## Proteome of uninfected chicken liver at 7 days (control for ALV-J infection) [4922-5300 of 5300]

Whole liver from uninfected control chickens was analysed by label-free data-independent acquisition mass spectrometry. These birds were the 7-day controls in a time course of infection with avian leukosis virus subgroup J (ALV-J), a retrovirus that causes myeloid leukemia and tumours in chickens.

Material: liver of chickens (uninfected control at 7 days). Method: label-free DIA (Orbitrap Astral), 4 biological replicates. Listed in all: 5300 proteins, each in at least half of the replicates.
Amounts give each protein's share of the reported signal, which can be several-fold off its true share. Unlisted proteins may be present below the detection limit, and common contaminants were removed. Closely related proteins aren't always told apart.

rank,gene,name,amount (ppm),detected in
4922,PHF3,PHD finger protein 3,7.8,4/4
4923,SLC30A6,Zinc transporter 6,7.8,3/4
4924,PCM1,Pericentriolar material 1 protein,7.8,3/4
4925,ARB2A,Cotranscriptional regulator ARB2A homolog,7.8,4/4
4926,MYO1G,Unconventional myosin-Ig,7.8,3/4
4927,SLC12A9,Solute carrier family 12 member 9,7.8,4/4
4928,RNF20,E3 ubiquitin-protein ligase BRE1A,7.8,4/4
4929,GFRA2,GDNF family receptor alpha-2,7.8,4/4
4930,FBXL20,F-box and leucine rich repeat protein 20,7.8,4/4
4931,NCOA1,Nuclear receptor coactivator,7.8,4/4
4932,FNBP4,Formin binding protein 4,7.8,4/4
4933,MBNL2,Muscleblind like splicing regulator 2,7.8,4/4
4934,COPS7B,COP9 signalosome subunit 7B,7.7,4/4
4935,SLC16A10,Monocarboxylate transporter 10,7.7,4/4
4936,CHCHD5,IMS import disulfide relay-system CHCH-CHCH-like Cx9C domain-containing protein,7.7,4/4
4937,PRMT7,Protein arginine N-methyltransferase 7,7.6,4/4
4938,ANKH,ANKH inorganic pyrophosphate transport regulator,7.6,4/4
4939,SLC25A34,Solute carrier family 25 member 34,7.6,2/4
4940,ZFAND1,Zinc finger AN1-type containing 1,7.6,3/4
4941,LRWD1,Leucine-rich repeat and WD repeat-containing protein 1,7.6,4/4
4942,A0A8V0YNU4,Dilute domain-containing protein,7.6,4/4
4943,DGCR8,"DGCR8, microprocessor complex subunit",7.6,4/4
4944,LYRM9,LYR motif-containing protein 9,7.6,3/4
4945,WDR81,WD repeat domain 81,7.5,4/4
4946,MZT2B,Mitotic-spindle organizing protein 2B,7.5,4/4
4947,A0A8V0ZKV7,RNA polymerase II subunit M,7.5,4/4
4948,ATP8A1,Phospholipid-transporting ATPase,7.5,3/4
4949,CD55,Sushi domain-containing protein,7.5,3/4
4950,TCEA3,Transcription elongation factor A3,7.5,4/4
4951,MTHFR,methylenetetrahydrofolate reductase (NADPH),7.5,4/4
4952,PRMT3,Protein arginine methyltransferase 3,7.4,3/4
4953,MTFMT,"Methionyl-tRNA formyltransferase, mitochondrial",7.4,3/4
4954,ELMO2,Engulfment and cell motility 2,7.4,3/4
4955,ATP2B4,Calcium-transporting ATPase,7.4,4/4
4956,CNTFR,Ciliary neurotrophic factor receptor subunit alpha,7.4,4/4
4957,PRORP,Mitochondrial ribonuclease P catalytic subunit,7.4,4/4
4958,EDEM2,"alpha-1,2-Mannosidase",7.4,4/4
4959,BAZ1A,Bromodomain adjacent to zinc finger domain 1A,7.3,2/4
4960,HERC1,HECT and RLD domain containing E3 ubiquitin protein ligase family member 1,7.3,4/4
4961,A0A8V0XTZ4,Helicase ATP-binding domain-containing protein,7.3,4/4
4962,DDHD2,DDHD domain containing 2,7.3,3/4
4963,DMB2,"Major histocompatibility complex, class II, DM beta 2",7.3,4/4
4964,PCMTD1,Protein-L-isoaspartate O-methyltransferase domain-containing protein 1,7.3,3/4
4965,DMXL2,Dmx like 2,7.3,2/4
4966,PLXNB3,Plexin B3,7.3,3/4
4967,CD248,CD248 molecule,7.3,4/4
4968,AAMDC,"Adiposis associated, Mth938 domain containing",7.3,3/4
4969,KRAS,small monomeric GTPase,7.3,4/4
4970,KIAA1429,Vir like m6A methyltransferase associated,7.3,4/4
4971,IVNS1ABP,Influenza virus NS1A binding protein,7.3,3/4
4972,LOC107050992,"Ribonucleoprotein, PTB binding 1",7.2,3/4
4973,SPPL2A,Signal peptide peptidase like 2A,7.2,3/4
4974,PLEKHA1,Pleckstrin homology domain containing A1,7.2,4/4
4975,ATP6AP1,ATPase H+ transporting accessory protein 1,7.2,3/4
4976,GPAT3,Glycerol-3-phosphate acyltransferase 3,7.2,3/4
4977,GOLGA1,Golgin A1,7.2,3/4
4978,COX11,Cytochrome c oxidase copper chaperone COX11,7.2,3/4
4979,USP2,Ubiquitin carboxyl-terminal hydrolase 2,7.2,4/4
4980,MKI67,FHA domain-containing protein,7.2,4/4
4981,POP1,"POP1 homolog, ribonuclease P/MRP subunit",7.2,4/4
4982,YTHDF1,YTH domain-containing family protein,7.1,4/4
4983,TMEM168,Transmembrane protein 168,7.1,3/4
4984,A0A8V0ZRA9,TruB pseudouridine synthase family member 1,7.1,4/4
4985,CPN2,Carboxypeptidase N subunit 2,7.1,2/4
4986,CASP18,Caspase-18/a,7.1,4/4
4987,A0A8V0ZWD6,DOCKER domain-containing protein,7.1,4/4
4988,DENND11,DENN domain-containing protein 11,7.1,3/4
4989,F7,Coagulation factor VII,7,4/4
4990,A0A8V0XL71,Ig-like domain-containing protein,7,2/4
4991,TXNDC15,Thioredoxin domain containing 15,7,4/4
4992,A0A8V0ZVP0,Ig-like domain-containing protein,7,3/4
4993,XRCC5,X-ray repair cross complementing 5,7,4/4
4994,PHF14,PHD finger protein 14,7,4/4
4995,CD14,Monocyte differentiation antigen CD14,7,3/4
4996,RNF214,Ring finger protein 214,7,4/4
4997,POLR1A,DNA-directed RNA polymerase subunit,7,4/4
4998,CDKN2B,Cyclin dependent kinase inhibitor 2B,7,4/4
4999,FAM65A,RHO family interacting cell polarization regulator 1,7,4/4
5000,YAP1,Transcriptional coactivator YAP1,7,3/4
5001,DOCK2,Dedicator of cytokinesis 2,6.9,3/4
5002,RFC1,Replication factor C subunit 1,6.9,3/4
5003,SLC20A2,Phosphate transporter,6.9,4/4
5004,METTL10,EEF1A lysine methyltransferase 2,6.9,4/4
5005,KIAA0930,KIAA0930,6.9,2/4
5006,SH3BP2,SH3 domain binding protein 2,6.9,4/4
5007,CSF1R,receptor protein-tyrosine kinase,6.9,2/4
5008,POFUT2,GDP-fucose protein O-fucosyltransferase 2,6.9,4/4
5009,K123,Endonuclease domain containing 1,6.9,3/4
5010,PTPN3,Tyrosine-protein phosphatase,6.8,3/4
5011,GDAP2,Ganglioside induced differentiation associated protein 2,6.8,3/4
5012,MED20,Mediator of RNA polymerase II transcription subunit 20,6.8,3/4
5013,PPP1R1A,Protein phosphatase 1 regulatory subunit 1A,6.8,4/4
5014,ATP6AP2,Renin receptor,6.8,3/4
5015,CAMK2B,calcium/calmodulin-dependent protein kinase,6.8,4/4
5016,KDM3B,Lysine-specific demethylase,6.8,4/4
5017,RABGAP1,RAB GTPase activating protein 1,6.8,4/4
5018,SLC7A6OS,Probable RNA polymerase II nuclear localization protein SLC7A6OS,6.8,3/4
5019,LMNAL,Lamin-L(III),6.8,2/4
5020,TMEM119,Transmembrane protein 119,6.7,3/4
5021,LMOD1,Leiomodin 1,6.7,3/4
5022,GAS41,YEATS domain-containing protein 4,6.7,4/4
5023,LARP1B,La ribonucleoprotein 1B,6.7,3/4
5024,PLA2G6,phospholipase A2,6.7,4/4
5025,TSC1,TSC complex subunit 1,6.7,4/4
5026,RASSF2,Ras association domain family member 2,6.7,3/4
5027,ZMYM4,Zinc finger MYM-type containing 4,6.7,3/4
5028,SECISBP2L,SECIS binding protein 2 like,6.6,4/4
5029,ANTXR2,Anthrax toxin receptor,6.6,3/4
5030,SYK,Tyrosine-protein kinase SYK,6.6,2/4
5031,URI1,URI1 prefoldin like chaperone,6.6,4/4
5032,SNIP1,Smad nuclear interacting protein 1,6.6,2/4
5033,CAPN7,Calpain 7,6.6,3/4
5034,RAB11FIP5,RAB11 family interacting protein 5,6.6,4/4
5035,TNS2,Tensin 2,6.6,3/4
5036,SLC38A10,Solute carrier family 38 member 10,6.6,3/4
5037,CAMK1,Calcium/calmodulin dependent protein kinase I,6.6,4/4
5038,RALGPS1,Ras-specific guanine nucleotide-releasing factor RalGPS1,6.6,3/4
5039,MTO1,"Protein MTO1 homolog, mitochondrial",6.6,4/4
5040,LOC107049485,G protein nucleolar 3 like,6.6,3/4
5041,CCPG1,Cell cycle progression protein 1,6.5,4/4
5042,APPL1,"Adaptor protein, phosphotyrosine interacting with PH domain and leucine zipper 1",6.5,4/4
5043,SURF6,Surfeit 6,6.5,4/4
5044,MICAL2,F-actin monooxygenase,6.5,3/4
5045,SLC7A2,Cationic amino acid transporter 2,6.5,3/4
5046,A0A8V0WZD0,GDP-D-glucose phosphorylase 1,6.5,4/4
5047,INTS10,Integrator complex subunit 10,6.4,4/4
5048,GALNT1,Polypeptide N-acetylgalactosaminyltransferase,6.4,4/4
5049,ZMYND8,Zinc finger MYND-type containing 8,6.4,4/4
5050,IREB2,Iron-responsive element-binding protein 2,6.4,4/4
5051,SERAC1,Protein SERAC1,6.4,4/4
5052,MAP3K7,Mitogen-activated protein kinase kinase kinase 7,6.4,4/4
5053,RRN3,"RRN3 homolog, RNA polymerase I transcription factor",6.4,4/4
5054,HOMER2,Homer scaffold protein 2,6.4,4/4
5055,ITFG1,Integrin alpha FG-GAP repeat containing 1,6.3,4/4
5056,INTS14,Integrator complex subunit 14,6.3,4/4
5057,NDUFAF6,NADH:ubiquinone oxidoreductase complex assembly factor 6,6.3,3/4
5058,SMC4,Structural maintenance of chromosomes protein,6.3,4/4
5059,YTHDC2,RNA helicase,6.3,3/4
5060,MED30,Mediator of RNA polymerase II transcription subunit 30,6.3,4/4
5061,FMC1,Protein FMC1 homolog,6.3,3/4
5062,UBXN7,UBX domain-containing protein 7,6.2,3/4
5063,PDE8A,Phosphodiesterase,6.2,4/4
5064,SNX7,Sorting nexin 7,6.2,4/4
5065,FN3KRP,protein-ribulosamine 3-kinase,6.2,3/4
5066,LOC770392,Cytosolic 5'-nucleotidase 1A,6.2,3/4
5067,LOC107050229,Glucosylceramidase,6.2,3/4
5068,DOCK4,Dedicator of cytokinesis 4,6.2,2/4
5069,ANGPTL3,Angiopoietin like 3,6.1,3/4
5070,SIPA1L1,Signal induced proliferation associated 1 like 1,6.1,4/4
5071,NRBP1,Nuclear receptor binding protein 1,6.1,3/4
5072,A0A8V0ZT68,GB1/RHD3-type G domain-containing protein,6.1,3/4
5073,EIF4ENIF1,Eukaryotic translation initiation factor 4E nuclear import factor 1,6.1,4/4
5074,DNAJC16,DnaJ homolog subfamily C member 16,6.1,3/4
5075,INTS8,Integrator complex subunit 8,6.1,4/4
5076,AGO3,Protein argonaute-3,6.1,4/4
5077,B4GALT7,"Beta-1,4-galactosyltransferase",6.1,4/4
5078,C6,Complement C6,6.1,3/4
5079,PIGO,GPI ethanolamine phosphate transferase 3,6.1,4/4
5080,DPAGT1,UDP-N-acetylglucosamine--dolichyl-phosphate N-acetylglucosaminephosphotransferase,6,2/4
5081,TCN2,Transcobalamin-2,6,4/4
5082,UBL3,Ubiquitin-like protein,6,3/4
5083,STAG1,Cohesin subunit SA,6,4/4
5084,HDAC11,Histone deacetylase 11,5.9,2/4
5085,RNLS,"Renalase, FAD-dependent amine oxidase",5.9,3/4
5086,RIC1,Protein RIC1 homolog,5.9,3/4
5087,G6PC3,glucose-6-phosphatase,5.9,2/4
5088,CYRIA,CYFIP-related Rac1 interactor A,5.8,3/4
5089,NR1I3,Nuclear receptor subfamily 1 group I member 3,5.8,4/4
5090,PEX26,Peroxisomal biogenesis factor 26,5.8,3/4
5091,PARVB,Parvin beta,5.8,4/4
5092,PIK3C2A,Phosphatidylinositol-4-phosphate 3-kinase catalytic subunit type 2 alpha,5.8,4/4
5093,DNAJC5,DnaJ homolog subfamily C member 5,5.8,4/4
5094,YPEL5,Protein yippee-like,5.8,3/4
5095,EIF4E3,Eukaryotic translation initiation factor 4E family member 3,5.8,2/4
5096,LOC419074,Ribosomal RNA-processing protein 8,5.7,4/4
5097,ERBIN,Erbb2 interacting protein,5.7,3/4
5098,IRF6,Interferon regulatory factor 6,5.7,4/4
5099,PLVAP,Uncharacterized protein,5.7,4/4
5100,PLD1,Phospholipase,5.7,3/4
5101,A0A8V0Z962,TatD DNase domain containing 3,5.6,3/4
5102,ARHGAP18,Rho GTPase activating protein 18,5.6,2/4
5103,PDPK1,3-phosphoinositide-dependent protein kinase 1,5.6,4/4
5104,PROSER2,Proline and serine rich 2,5.6,4/4
5105,CSPG4,Chondroitin sulfate proteoglycan 4,5.6,3/4
5106,MTMR10,Myotubularin related protein 10,5.5,4/4
5107,TAF5,TATA-box binding protein associated factor 5,5.5,2/4
5108,KDELC2,Protein O-glucosyltransferase 3,5.5,4/4
5109,FHOD1,Formin homology 2 domain containing 1,5.4,4/4
5110,MCL1,BCL2 family apoptosis regulator,5.4,4/4
5111,EFHD2,EF-hand domain family member D2,5.4,2/4
5112,SPINT1,Uncharacterized protein,5.3,4/4
5113,SCAF8,SR-related CTD associated factor 8,5.2,3/4
5114,ANXA8L1,Annexin,5.2,4/4
5115,GNG5,Guanine nucleotide-binding protein subunit gamma,5.2,4/4
5116,PMM1,Phosphomannomutase,5.2,4/4
5117,PI4KB,Phosphatidylinositol 4-kinase beta,5.2,4/4
5118,LYSMD3,LysM and putative peptidoglycan-binding domain-containing protein 3,5.2,4/4
5119,KLC1,Kinesin light chain,5.2,4/4
5120,ZER1,Zyg-11 related cell cycle regulator,5.2,4/4
5121,ARL15,ADP ribosylation factor like GTPase 15,5.2,2/4
5122,TEX10,Testis-expressed protein 10 homolog,5.1,3/4
5123,UACA,Uveal autoantigen with coiled-coil domains and ankyrin repeats,5.1,4/4
5124,TP53BP1,Tumor protein p53 binding protein 1,5.1,4/4
5125,AKTIP,AKT-interacting protein,5.1,4/4
5126,LTBP1,Latent transforming growth factor beta binding protein 1,5.1,3/4
5127,NCKIPSD,NCK interacting protein with SH3 domain,5.1,3/4
5128,TNS3,Tensin 3,5.1,4/4
5129,ALOX5,Arachidonate 5-lipoxygenase,5,4/4
5130,AEBP1,AE binding protein 1,5,4/4
5131,LRRC58,Leucine rich repeat containing 58,5,4/4
5132,GXYLT1,Glucoside xylosyltransferase 1,5,3/4
5133,GPKOW,G-patch domain and KOW motifs-containing protein,4.9,3/4
5134,VPS72,Vacuolar protein sorting-associated protein 72 homolog,4.9,3/4
5135,SAV1,Salvador family WW domain containing protein 1,4.9,4/4
5136,LOC415756,CS012 protein,4.8,2/4
5137,TMEM70,"Transmembrane protein 70, mitochondrial",4.8,3/4
5138,DYM,Dymeclin,4.8,3/4
5139,ERBB2,Receptor protein-tyrosine kinase,4.8,3/4
5140,ARHGAP21,Rho GTPase activating protein 21,4.8,4/4
5141,LCP2,Lymphocyte cytosolic protein 2,4.8,4/4
5142,RALBP1,RalA binding protein 1,4.7,4/4
5143,SRL,Sarcalumenin,4.7,3/4
5144,NCAPG,Non-SMC condensin I complex subunit G,4.7,4/4
5145,VPS8,VPS8 subunit of CORVET complex,4.7,2/4
5146,C1QB,Complement C1q B chain,4.7,3/4
5147,LOC100857358,DNA helicase,4.7,4/4
5148,SSFA2,ITPR interacting domain containing 2,4.7,4/4
5149,ATF2,Cyclic AMP-dependent transcription factor ATF-2,4.7,4/4
5150,RASA2,RAS p21 protein activator 2,4.6,2/4
5151,SPATA13,Spermatogenesis associated 13,4.6,4/4
5152,FAM120B,Family with sequence similarity 120B,4.6,4/4
5153,HOOK3,Hook microtubule tethering protein 3,4.6,4/4
5154,A0A8V1A963,A-kinase anchor protein 2 C-terminal domain-containing protein,4.5,4/4
5155,RTF2,Replication termination factor 2,4.5,4/4
5156,CYP1A4,Cytochrome P450 1A4,4.5,2/4
5157,TGM3,Transglutaminase 3,4.5,3/4
5158,SIRT4,NAD-dependent protein deacylase,4.5,4/4
5159,NDEL1,Nuclear distribution protein nudE-like 1,4.5,4/4
5160,DENND4C,DENN domain containing 4C,4.4,4/4
5161,USP3,Ubiquitin carboxyl-terminal hydrolase,4.4,3/4
5162,DYNLT1,Dynein light chain Tctex-type 1,4.4,4/4
5163,LOC416755,LTD domain-containing protein,4.4,2/4
5164,ALKBH5,RNA demethylase ALKBH5,4.4,4/4
5165,TBC1D4,TBC1 domain family member 4,4.3,3/4
5166,PRMT9,Protein arginine methyltransferase 9,4.3,2/4
5167,ITGB3,Integrin beta,4.3,4/4
5168,RCOR1,REST corepressor 1,4.3,3/4
5169,SMC2,Structural maintenance of chromosomes protein 2,4.2,3/4
5170,TOR4A,Torsin family 4 member A,4.2,3/4
5171,SLC23A2,Solute carrier family 23 member 2,4.2,4/4
5172,DNMBP,Dynamin-binding protein,4.2,4/4
5173,CD1B,CD1b molecule,4.2,2/4
5174,BLOC1S5,Biogenesis of lysosome-related organelles complex 1 subunit 5,4.2,4/4
5175,CIZ1,CDKN1A interacting zinc finger protein 1,4.2,3/4
5176,PAPD5,Terminal nucleotidyltransferase 4B,4.2,3/4
5177,MICALL1,MICAL like 1,4.1,2/4
5178,CHRM2,Muscarinic acetylcholine receptor M2,4.1,3/4
5179,RSF1,Remodeling and spacing factor 1,4.1,2/4
5180,THBD,Thrombomodulin,4.1,2/4
5181,BRD7,Bromodomain-containing protein 7,4.1,4/4
5182,SUDS3,"SDS3 homolog, SIN3A corepressor complex component",4.1,4/4
5183,AKAP10,A-kinase anchoring protein 10,4.1,3/4
5184,CDC42BPA,non-specific serine/threonine protein kinase,4.1,4/4
5185,C7orf26,Integrator complex subunit 15,4,3/4
5186,FYB2,FYN binding protein 2,4,3/4
5187,DPH7,methylated diphthine methylhydrolase,4,2/4
5188,ACTR5,Actin-related protein 5,3.9,4/4
5189,MAP7D3,MAP7 domain containing 3,3.9,2/4
5190,HNRNPLL,Heteroous nuclear ribonucleoprotein L like,3.9,3/4
5191,A0A8V0YU79,N-acetyltransferase domain-containing protein,3.9,2/4
5192,BLB1,MHC class II beta chain 1,3.8,2/4
5193,NRP2,Neuropilin,3.8,2/4
5194,SYNJ1,phosphoinositide 5-phosphatase,3.8,3/4
5195,TCP11L1,T-complex 11 like 1,3.7,4/4
5196,NSMAF,Neutral sphingomyelinase activation associated factor,3.7,2/4
5197,HIRA,Protein HIRA,3.7,3/4
5198,PARN,Poly(A)-specific ribonuclease PARN,3.7,2/4
5199,TBL1X,Transducin beta like 1X-linked,3.6,2/4
5200,ERAL1,"GTPase Era, mitochondrial",3.6,2/4
5201,NFXL1,"Nuclear transcription factor, X-box binding like 1",3.6,3/4
5202,SNX14,Sorting nexin 14,3.6,3/4
5203,CACTIN,Splicing factor Cactin,3.6,3/4
5204,NT5DC3,5'-nucleotidase domain containing 3,3.6,2/4
5205,UBE2E3,E2 ubiquitin-conjugating enzyme,3.5,2/4
5206,MMACHC,Cyanocobalamin reductase / alkylcobalamin dealkylase,3.5,2/4
5207,RPUSD4,"Pseudouridylate synthase RPUSD4, mitochondrial",3.4,3/4
5208,GALNT10,Polypeptide N-acetylgalactosaminyltransferase,3.4,2/4
5209,LOC121108129,Peptidase M10A matrix metallopeptidase C-terminal domain-containing protein,3.4,3/4
5210,CD40,Tumor necrosis factor receptor superfamily member 5,3.4,3/4
5211,ELL,Elongation factor for RNA polymerase II,3.4,2/4
5212,ZNF622,Cytoplasmic 60S subunit biogenesis factor ZNF622,3.3,2/4
5213,A0A8V0ZZM7,TUB like protein 3,3.3,2/4
5214,GIMAP6,AIG1-type G domain-containing protein,3.3,3/4
5215,TPCN2,Two pore segment channel 2,3.3,4/4
5216,RASA1,Ras GTPase-activating protein 1,3.2,2/4
5217,LOC107050724,Vav guanine nucleotide exchange factor 1,3.2,3/4
5218,CP,ferroxidase,3.2,2/4
5219,LMBRD1,Lysosomal cobalamin transport escort protein LMBD1,3.2,4/4
5220,MCUR1,Mitochondrial calcium uniporter regulator 1,3.2,2/4
5221,ANKRD22,Ankyrin repeat domain 22,3.1,2/4
5222,DNAJC28,DnaJ heat shock protein family (Hsp40) member C28,3.1,3/4
5223,SASH3,SAM and SH3 domain containing 3,3,2/4
5224,HDAC4,Histone deacetylase 4,3,4/4
5225,CLDND1,Claudin domain containing 1,3,2/4
5226,RALGAPB,Ral GTPase activating protein non-catalytic beta subunit,2.9,2/4
5227,POLR1B,DNA-directed RNA polymerase subunit beta,2.9,4/4
5228,MAP4K3,Mitogen-activated protein kinase kinase kinase kinase,2.9,2/4
5229,A0A8V0XL67,Ig-like domain-containing protein,2.9,2/4
5230,FER,Tyrosine-protein kinase,2.9,3/4
5231,C1H3ORF52,"Chromosome 1 open reading frame, human C3orf52",2.9,2/4
5232,ZWILCH,Protein zwilch,2.9,4/4
5233,RCSD1,RCSD domain containing 1,2.8,4/4
5234,UTP3,UTP3 small subunit processome component,2.8,3/4
5235,FAM20A,FAM20A golgi associated secretory pathway pseudokinase,2.8,2/4
5236,GNL2,Nucleolar GTP-binding protein 2,2.8,4/4
5237,GPATCH1,G-patch domain containing 1,2.8,2/4
5238,NEFL,Neurofilament light polypeptide,2.7,4/4
5239,PFKFB2,"6-phosphofructo-2-kinase/fructose-2,6-bisphosphatase 2",2.7,2/4
5240,PIAS1,Protein inhibitor of activated STAT 1,2.7,2/4
5241,DCUN1D5,Defective in cullin neddylation 1 domain containing 5,2.5,4/4
5242,TTC19,Tetratricopeptide repeat domain 19,2.5,3/4
5243,ASAP2,"ArfGAP with SH3 domain, ankyrin repeat and PH domain 2",2.5,2/4
5244,STK16,non-specific serine/threonine protein kinase,2.5,2/4
5245,RAPGEF6,Rap guanine nucleotide exchange factor 6,2.5,2/4
5246,CALCRL,Calcitonin gene-related peptide type 1 receptor,2.5,2/4
5247,PIGX,Phosphatidylinositol-glycan biosynthesis class X protein,2.5,3/4
5248,FASTKD5,FAST kinase domains 5,2.5,3/4
5249,ABHD18,Abhydrolase domain containing 18,2.4,2/4
5250,PIK3CB,"phosphatidylinositol-4,5-bisphosphate 3-kinase",2.4,2/4
5251,CMKLR1,Chemerin-like receptor 1,2.4,3/4
5252,RAB32,Ras-related protein Rab,2.4,2/4
5253,ROBO1,Roundabout guidance receptor 1,2.4,4/4
5254,HMBOX1,Homeobox containing 1,2.3,2/4
5255,LOC418658,Sulfatase N-terminal domain-containing protein,2.3,2/4
5256,CDK17,Cyclin dependent kinase 17,2.3,3/4
5257,LRRC8C,Leucine rich repeat containing 8 VRAC subunit C,2.3,3/4
5258,RPUSD2,Pseudouridine synthase,2.3,2/4
5259,C6orf89,C6orf89 homolog,2.2,2/4
5260,AGPAT4,1-acyl-sn-glycerol-3-phosphate acyltransferase delta,2.2,2/4
5261,TOR2A,Torsin,2.1,2/4
5262,Q03696,Neuronal-glial cell adhesion molecule,2.1,3/4
5263,SYNM,Synemin,2.1,3/4
5264,CCDC186,Coiled-coil domain containing 186,2,3/4
5265,NFATC3,Nuclear factor of activated T cells 3,1.9,3/4
5266,KCNAB2,Voltage-gated potassium channel subunit beta-2,1.9,2/4
5267,MERTK,receptor protein-tyrosine kinase,1.9,2/4
5268,LOC112531119,Ig-like domain-containing protein,1.8,2/4
5269,JCHAIN,Joining chain of multimeric IgA and IgM,1.8,2/4
5270,PNPLA3,Patatin like phospholipase domain containing 3,1.8,3/4
5271,NSMCE3,"NSE3 homolog, SMC5-SMC6 complex component",1.7,3/4
5272,PCF11,PCF11 cleavage and polyadenylation factor subunit,1.7,2/4
5273,CZH18ORF25,E3 ubiquitin-protein ligase Arkadia N-terminal domain-containing protein,1.7,2/4
5274,UBAP2L2,Ubiquitin associated protein 2 like 2,1.7,2/4
5275,CORO6,Coronin,1.6,2/4
5276,YAF2,YY1 associated factor 2,1.6,3/4
5277,VPS41,Vacuolar protein sorting-associated protein 41 homolog,1.5,2/4
5278,PREX1,"Phosphatidylinositol-3,4,5-trisphosphate dependent Rac exchange factor 1",1.4,2/4
5279,SAMD4A,Protein Smaug homolog 1,1.4,3/4
5280,ARNT,Aryl hydrocarbon receptor nuclear translocator,1.4,2/4
5281,DOK1,Docking protein 1,1.4,2/4
5282,ADAM9,ADAM metallopeptidase domain 9,1.3,2/4
5283,TPK1,Thiamine pyrophosphokinase,1.3,2/4
5284,SLC11A1,Natural resistance-associated macrophage protein 1,1.3,2/4
5285,DCAKD,Dephospho-CoA kinase domain-containing protein,1.2,2/4
5286,TNFRSF10B,"Tumor necrosis factor receptor superfamily, member 10b",1.2,2/4
5287,PHF21A,PHD finger protein 21A,1.2,2/4
5288,TBC1D20,TBC1 domain family member 20,1.1,2/4
5289,DENND2D,DENN domain containing 2D,1.1,2/4
5290,RAB20,"RAB20, member RAS oncogene family",1.1,2/4
5291,LOC427439,Nipped-B protein,1,2/4
5292,PUM2,Pumilio RNA binding family member 2,1,2/4
5293,NCF4,Neutrophil cytosolic factor 4,0.98,2/4
5294,FBXO11,F-box protein 11,0.87,2/4
5295,AHSA2,"AHA1, activator of heat shock 90kDa 2 (yeast)",0.87,2/4
5296,CYP7A1,Cholesterol 7-alpha-monooxygenase,0.79,2/4
5297,C16orf87,C16orf87 homolog,0.7,2/4
5298,YTHDF2,YTH domain-containing family protein,0.7,2/4
5299,IRF5,Interferon regulatory factor 5,0.46,2/4
5300,LIMD2,LIM domain containing 2,0.36,2/4